== I79_021855 – F-actin-capping protein subunit alpha, Cricetulus griseus ==

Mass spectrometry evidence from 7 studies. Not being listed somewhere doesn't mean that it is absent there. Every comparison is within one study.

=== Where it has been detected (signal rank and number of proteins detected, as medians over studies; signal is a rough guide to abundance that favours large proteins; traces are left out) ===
CHO-K1 cells | no. 620 of 3700 (4 studies, 320 to 1200)
CHO-K1GS cells | no. 1300 of 4700 (1 study)

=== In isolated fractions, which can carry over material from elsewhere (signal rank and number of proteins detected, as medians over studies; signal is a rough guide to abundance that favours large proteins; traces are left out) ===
CHO cells, subcellular fractions pooled | no. 480 of 4600 (1 study)
CHO cells, culture medium | no. 290 of 1400 (1 study)

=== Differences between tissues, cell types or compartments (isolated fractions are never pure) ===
Cricetulus griseus CHO-K1 cells | small extracellular vesicles vs soluble host cell protein, late death phase | quantified only in EV late death (n=2)